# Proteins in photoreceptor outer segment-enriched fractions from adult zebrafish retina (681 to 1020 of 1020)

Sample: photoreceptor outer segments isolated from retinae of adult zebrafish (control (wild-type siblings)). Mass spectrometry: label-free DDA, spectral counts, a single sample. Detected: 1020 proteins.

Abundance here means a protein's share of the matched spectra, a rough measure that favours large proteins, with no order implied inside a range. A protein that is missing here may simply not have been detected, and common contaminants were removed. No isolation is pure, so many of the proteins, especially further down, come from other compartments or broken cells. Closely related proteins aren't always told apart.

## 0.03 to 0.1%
symbol	name
abcb8	Mitochondrial potassium channel ATP-binding subunit
acaa2	3-ketoacyl-CoA thiolase, mitochondrial
agpat3	1-acyl-sn-glycerol-3-phosphate acyltransferase gamma isoform X1
ak2	Adenylate kinase 2, mitochondrial
aldh1a2	Retinal dehydrogenase 2
alpl	Alkaline phosphatase
anxa4	Annexin A4 isoform X1
arg2	Arginase
arl6	ADP-ribosylation factor-like protein 6
arpc3	Actin-related protein 2/3 complex subunit 3
asmt	Acetylserotonin O-methyltransferase
atp6v1d	V-type proton ATPase subunit D isoform X1
atp8a2	Phospholipid-transporting ATPase
bbs1	BBSome complex member BBS1
bbs4	BBSome complex member BBS4
bsg	Basigin
camk2b1	calcium/calmodulin-dependent protein kinase
cand1	Cullin-associated NEDD8-dissociated protein 1
cct3	T-complex protein 1 subunit gamma
cirbpa	Cold-inducible RNA-binding protein A
coq8a	Atypical kinase COQ8A, mitochondrial
cox6c	Cytochrome c oxidase subunit 6C
cplx4c	Complexin-4c
cpt2	Carnitine O-palmitoyltransferase 2, mitochondrial
crata	Carnitine O-acetyltransferase
dars1	Aspartate--tRNA ligase, cytoplasmic
dbi	Acyl-CoA-binding protein
ddah1	N(G),N(G)-dimethylarginine dimethylaminohydrolase 1
ddx39aa	RNA helicase
dynll1	Dynein light chain
eif4h	Eukaryotic translation initiation factor 4H
eno3	Beta-enolase isoform X1
ephx1	Epoxide hydrolase
epn1b	Uncharacterized protein isoform X1
erc2	ERC protein 2 isoform X1
fam136a	Protein FAM136A
farsb	Phenylalanine--tRNA ligase beta subunit
fbxo2	F-box only protein 2
fdxr	NADPH:adrenodoxin oxidoreductase, mitochondrial
fkbp1aa	peptidylprolyl isomerase
gad2	Glutamate decarboxylase 2
gars1	Glycine--tRNA ligase
gcdhb	Glutaryl-CoA dehydrogenase b isoform X1
gngt2a	Guanine nucleotide-binding protein subunit gamma
h2ax	Histone H2AX
hagh	Hydroxyacylglutathione hydrolase, mitochondrial
hcn1	Potassium/sodium hyperpolarization-activated cyclic nucleotide-gated channel 1 isoform X1
histh1l1	Histone H1
hnrnpa0a	Heterogeneous nuclear ribonucleoprotein A0a
hnrnpul1l	Heterogeneous nuclear ribonucleoprotein U-like protein 1
hnrpkl	Heterogeneous nuclear ribonucleoprotein K, like isoform X1
hsd17b10	3-hydroxyacyl-CoA dehydrogenase type-2
idh3b	Isocitrate dehydrogenase
ilf3	Interleukin enhancer-binding factor 3 homolog
khdrbs1a	KH domain-containing, RNA-binding, signal transduction-associated protein 1
kif5bb	Kinesin-like protein
kras	small monomeric GTPase
lap3	Cytosol aminopeptidase
lasp1	LIM and SH3 domain protein 1
lgals3a	Galectin
LOC100001114	Uncharacterized protein isoform X1
LOC110437892	Uncharacterized LOC110437892
LOC556653	Si:ch211-175f12.2
lrpap1	Alpha-2-macroglobulin receptor-associated protein precursor
lrrc57	Leucine-rich repeat-containing protein 57
mapre1b	Microtubule-associated protein RP/EB family member 1
mccc1	Methylcrotonoyl-CoA carboxylase subunit alpha, mitochondrial
mtx2	Metaxin-2
myo5aa	Unconventional myosin-Va
naca	Nascent polypeptide-associated complex subunit alpha
nckap1	Nck-associated protein 1
ndufc2	NADH dehydrogenase [ubiquinone] 1 subunit C2
nudc	Nuclear migration protein nudC
opn1mw1	Green-sensitive opsin-1
pa2g4a	Novel protein similar to human proliferation-associated 2G4 protein (PA2G4)
pa2g4b	Proliferation-associated 2G4, b
pcmtl	Protein-L-isoaspartate O-methyltransferase
pgrmc2	Membrane-associated progesterone receptor component 2
ppiaa	Peptidyl-prolyl cis-trans isomerase
ppifb	Peptidyl-prolyl cis-trans isomerase
ppm1bb	Protein phosphatase 1B
prkcsh	Glucosidase 2 subunit beta
psmc2	26S proteasome regulatory subunit 7
psmc6	26S proteasome regulatory subunit 10B
psmd2	26S proteasome non-ATPase regulatory subunit 2
psmd3	26S proteasome non-ATPase regulatory subunit 3
psmd8	26S proteasome non-ATPase regulatory subunit 8
ptgr1.1	Prostaglandin reductase 1
pycr1a	Pyrroline-5-carboxylate reductase 1a isoform X1
ralab	small monomeric GTPase
rpl26	Ribosomal protein L26
rpl8	Large ribosomal subunit protein uL2
rplp2b	Large ribosomal subunit protein P2
rps2	Small ribosomal subunit protein uS5
rps25	Small ribosomal subunit protein eS25
rps28	Small ribosomal subunit protein eS28
rufy3	Protein RUFY3 isoform X1
s100a10b	Protein S100
sec14l8	SEC14-like lipid-binding 8
serpina10a	Serpin peptidase inhibitor, clade A (Alpha-1 antiproteinase, antitrypsin), member 10a precursor
sfpq	Splicing factor, proline- and glutamine-rich
sh3glb2b	Endophilin-B2b isoform X1
si:dkey-94f20.4	Synembryn
skp1	S-phase kinase-associated protein 1
slc12a7b	Solute carrier family 12 member 7 isoform X1
slc2a1b	Solute carrier family 2 member 1b
slc38a3b	Sodium-coupled neutral amino acid transporter 3 isoform X1
slc6a9	Transporter
sncb	Beta-synuclein
srsf1a	Serine/arginine-rich splicing factor 1A
ssbp1	Single-stranded DNA-binding protein, mitochondrial
stra6	Receptor for retinol uptake stra6
stx3b	Syntaxin-3
suclg1	Succinate--CoA ligase
sult1st1	Cytosolic sulfotransferase 1
sv2ba	Synaptic vesicle glycoprotein 2Ba
tfam	Transcription factor A, mitochondrial
timm13	Mitochondrial import inner membrane translocase subunit Tim13
trap1	Heat shock protein 75 kDa, mitochondrial
txndc12	Thioredoxin domain-containing protein 12
txndc5	Thioredoxin domain-containing protein 5
tyrp1b	5,6-dihydroxyindole-2-carboxylic acid oxidase
ube2nb	Ubiquitin-conjugating enzyme E2N-like
uchl5	Ubiquitin carboxyl-terminal hydrolase
unc119c	Protein unc-119 homolog B
uqcc1	Ubiquinol-cytochrome-c reductase complex assembly factor 1
viml	Vimentin like
wdr37	WD repeat-containing protein 37
ywhae2	14-3-3 protein epsilon
zgc:110319	Uncharacterized protein isoform X1
zgc:55558	GTPase KRas isoform X1

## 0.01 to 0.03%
symbol	protein_name
abca4a	ATP-binding cassette, sub-family A (ABC1), member 4a
acad9	Complex I assembly factor ACAD9, mitochondrial
acot13	Acyl-coenzyme A thioesterase 13 isoform X1
add3a	Adducin 3 (gamma) a
afp4	Antifreeze protein type IV
ahcyl1	S-adenosylhomocysteine hydrolase-like protein 1 isoform 1
aimp1a	Aminoacyl tRNA synthase complex-interacting multifunctional protein 1a
akap12b	A kinase (PRKA) anchor protein 12b
aldh18a1	Delta-1-pyrroline-5-carboxylate synthase
amt	Aminomethyltransferase
anxa13l	Annexin
ap1b1	AP complex subunit beta
apoc1	Apolipoprotein C-I
apoeb	Apolipoprotein Eb
apoob	MICOS complex subunit
aqp1a.1	Aquaporin 1a
aqp4	Aquaporin-4
arhgap1	Arhgap1 protein
arhgdia	Rho GDP-dissociation inhibitor 1
arhgef9a	Rho guanine nucleotide exchange factor 9 isoform X1
arl3	ADP-ribosylation factor-like protein 3
arl3l2	ADP-ribosylation factor-like protein 3
arl9	ADP-ribosylation factor-like protein 9
arpc1a	Actin-related protein 2/3 complex subunit
arpc4	Actin-related protein 2/3 complex subunit 4
asmt2	Acetylserotonin O-methyltransferase
atp1b1a	Sodium/potassium-transporting ATPase subunit beta
atp5pf	ATP synthase-coupling factor 6, mitochondrial
banf1	Barrier-to-autointegration factor
btf3l4	Transcription factor BTF3 homolog 4
ca2	Carbonic anhydrase 2 isoform X1
cadm2a	Cell adhesion molecule 2a isoform X1
camk1b	Calcium/calmodulin-dependent protein kinase type 1 isoform X1
cct4	T-complex protein 1 subunit delta
cd81a	Tetraspanin
cdv3	Protein CDV3 homolog
cmpk	UMP-CMP kinase
cndp2	Cytosolic non-specific dipeptidase isoform X1
cngb3.2	Cyclic nucleotide-gated channel beta-3 isoform X1
cnrip1a	Cannabinoid receptor-interacting protein 1a
coa3a	Cytochrome c oxidase assembly factor 3 homolog, mitochondrial
cops5	COP9 signalosome complex subunit 5
cox5ba	Cytochrome c oxidase subunit 5B, mitochondrial
cox7a2a	Cytochrome c oxidase subunit 7A2, mitochondrial
cpe	Carboxypeptidase E
cplx3a	Complexin-3-like isoform X1
crabp2b	Crabp2b protein
crk	Adapter molecule crk
csnk2b	Casein kinase II subunit beta
cyfip2	Cytoplasmic FMR1-interacting protein 2 isoform X1
ddost	Dolichyl-diphosphooligosaccharide--protein glycosyltransferase 48 kDa subunit
ddt	D-dopachrome decarboxylase
ddx19b	RNA helicase
diablob	Direct IAP-binding protein with low pI
dmxl2	DmX-like protein 2
dnajc5aa	DnaJ homolog subfamily C member 5
dnm1l	Dynamin-1-like protein
eef1b2	Elongation factor 1-beta
eef1db	Eukaryotic translation elongation factor 1 delta b (Guanine nucleotide exchange protein) isoform X1
eef1g	Elongation factor 1-gamma
eef2l2	Elongation factor 2
efnb1	Ephrin-B1
efnb2a	Ephrin-B2a
eftud2	116 kDa U5 small nuclear ribonucleoprotein component
eif1	Eukaryotic translation initiation factor 1
eif1axa	Eukaryotic translation initiation factor 4C
eif3f	Eukaryotic translation initiation factor 3 subunit F
eif3i	Eukaryotic translation initiation factor 3 subunit I
elavl1a	ELAV-like protein 1a isoform X1
ensab	Alpha-endosulfine
ephb2a	receptor protein-tyrosine kinase
eprs1	Bifunctional glutamate/proline--tRNA ligase
ewsr1a	EWS RNA-binding protein 1a
farsa	Phenylalanine--tRNA ligase alpha subunit
fasn	Fatty acid synthase
fkbp3	peptidylprolyl isomerase
fscn2b	Fascin
fubp3	Far upstream element-binding protein 3 isoform X1
g3bp1	Ras GTPase-activating protein-binding protein 1 isoform X1
gfm1	Elongation factor G, mitochondrial
ggt5b	Glutathione hydrolase 5 proenzyme
glo1	Lactoylglutathione lyase
glsb	glutaminase
gnai2a	Guanine nucleotide-binding protein G(i) subunit alpha-2
gng7	Guanine nucleotide-binding protein subunit gamma
gpm6ba	DMgamma1
grb2b	Growth factor receptor-bound protein 2
grsf1	G-rich RNA sequence-binding factor 1
gsta.2	Glutathione S-transferase
gstk1	Glutathione S-transferase kappa 1
hars	Histidine--tRNA ligase
hint1	Histidine triad nucleotide-binding protein 1
hmgb1b	High mobility group box 1b
hmgn1b	Non-histone chromosomal protein HMG-like
hnrnpa1b	Heterogeneous nuclear ribonucleoprotein A1
hnrnpabb	Heterogeneous nuclear ribonucleoprotein A/B
hnrnpl	Heterogeneous nuclear ribonucleoprotein L
hspb1	Heat shock protein beta-1
hyou1	Hypoxia up-regulated protein 1
idh3g	Isocitrate dehydrogenase
kgd4	28S ribosomal protein S36, mitochondrial
kpnb1	Importin subunit beta-1
LOC100004582	Uncharacterized protein isoform X1
LOC141380947	Uncharacterized protein isoform X1
LOC141384361	Uncharacterized protein
LOC569982	Histone H1
lonp1	Lon protease homolog, mitochondrial
lsamp	Limbic system-associated membrane protein isoform X1
mmab	Corrinoid adenosyltransferase MMAB
mpdz	Multiple PDZ domain protein isoform X1
mpst	Sulfurtransferase
msna	Moesin a
mt-nd5	NADH-ubiquinone oxidoreductase chain 5
mtch2	Mitochondrial carrier homolog 2
ndufa4	Cytochrome c oxidase subunit NDUFA4
ndufab1b	Acyl carrier protein
ndufb10	NADH dehydrogenase [ubiquinone] 1 beta subcomplex subunit 10
ndufb3	NADH dehydrogenase [ubiquinone] 1 beta subcomplex subunit 3
nherf1a	Na(+)/H(+) exchange regulatory cofactor NHE-RF
npepl1	Aminopeptidase-like 1
nptna	Neuroplastin
nrip2	Nuclear receptor-interacting protein 2
nt5c3	Cytosolic 5'-nucleotidase 3
nudt5	ADP-sugar pyrophosphatase
ogt.1	UDP-N-acetylglucosamine--peptide N-acetylglucosaminyltransferase 110 kDa subunit
ompa	Olfactory marker protein a
pabpc1a	Polyadenylate-binding protein 1A
padi2	protein-arginine deiminase
pdcd5	Programmed cell death protein 5
pdxka	Pyridoxal kinase
pgam1a	Phosphoglycerate mutase
pgd	6-phosphogluconate dehydrogenase, decarboxylating
phyhd1	Phytanoyl-CoA dioxygenase domain-containing protein 1
pitrm1	Presequence protease, mitochondrial
pkmb	Pyruvate kinase
plekhb1	Pleckstrin homology domain-containing family B member 1 isoform 1
plxna2	Plexin-A2
pnp6	Purine nucleoside phosphorylase
ppp1r2	Protein phosphatase 1, regulatory (inhibitor) subunit 2
ppp5c	Serine/threonine-protein phosphatase
prom1a	Prominin-1-A
psma2b	Proteasome subunit alpha type
psma8	Proteasome subunit alpha type
psmc1a	26S proteasome regulatory subunit 4
psmd12	26S proteasome non-ATPase regulatory subunit 12
psmd4b	26S proteasome non-ATPase regulatory subunit 4
pvalb6	Parvalbumin 6 isoform X1
rab41	RAB41, member RAS oncogene family
rab5aa	RAB5A, member RAS oncogene family, a isoform X1
rab5ab	RAB5A, member RAS oncogene family, b isoform X1
rad23aa	UV excision repair protein RAD23
rap1gds1	Rap1 GTPase-GDP dissociation stimulator 1 isoform X1
rdh8b	Retinol dehydrogenase
rgn	Regucalcin
rhoad	Rho-related GTP-binding protein RhoA-D
rhot2	Mitochondrial Rho GTPase 2
rp2	Protein XRP2
rph3aa	Rabphilin-3A isoform X1
rpl10a	Large ribosomal subunit protein uL1
rpl13	Large ribosomal subunit protein eL13
rpl19	Large ribosomal subunit protein eL19
rpl21	Large ribosomal subunit protein eL21
rplp0	Large ribosomal subunit protein uL10
rps13	Small ribosomal subunit protein uS15
rps15a	Small ribosomal subunit protein uS8
rps16	Small ribosomal subunit protein uS9
rps3	DNA-(apurinic or apyrimidinic site) lyase
rps9	Small ribosomal subunit protein uS4
rs1a	Retinoschisin 1a
sar1aa	Small COPII coat GTPase SAR1B
sb:eu284	Putative monooxygenase p33MONOX
scrn2	Secernin-2
septin5b	Septin
sgta	Small glutamine-rich tetratricopeptide repeat-containing protein alpha isoform X1
si:ch1073-205c8.4	NEDD8-conjugating enzyme UBC12
si:ch211-288g17.3	Chromosomal protein D1
si:dkey-238o13.4	Si:dkey-238o13.4
si:dkey-23a13.17	Histone H1
si:dkey-261m9.12	Histone H1
sirt2	NAD-dependent protein deacetylase sirtuin-2
slc17a7a	Vesicular glutamate transporter 1
slc38a5a	Sodium-coupled neutral amino acid transporter 3
slc8a4a	Ncx4a
slirp	SRA stem-loop-interacting RNA-binding protein
spata20	Spermatogenesis-associated 20
sri	Sorcin
stom	Stomatin
stoml2	Stomatin-like protein 2, mitochondrial
sub1a	Activated RNA polymerase II transcriptional coactivator p15
sv2bb	Synaptic vesicle glycoprotein 2B
syt5a	Synaptotagmin Va
tdh2	L-threonine 3-dehydrogenase, mitochondrial
tfg	Protein TFG
tmed2	Transmembrane emp24 domain-containing protein 2 isoform X1
tmem30aa	Cell cycle control protein
tnr	Tenascin-R isoform X1
tom1	Target of Myb protein 1 isoform 1
tomm40	Mitochondrial import receptor subunit TOM40 homolog isoform X1
tpd52l1	Tumor protein D53 isoform X1
tpt1	Translationally-controlled tumor protein homolog
u2af2b	Splicing factor U2AF subunit
ufm1	Ubiquitin-fold modifier 1
uqcc2	Ubiquinol-cytochrome-c reductase complex assembly factor 2
usp5	Ubiquitin carboxyl-terminal hydrolase
vapal	VAMP (Vesicle-associated membrane protein)-associated protein A, like isoform X1
vapb	VAMP (vesicle-associated membrane protein)-associated protein B and C
wu:fk54g04	Uncharacterized protein LOC564090
wu:fu71h07	Uncharacterized protein LOC570464 precursor
zgc:162944	Uncharacterized protein LOC569993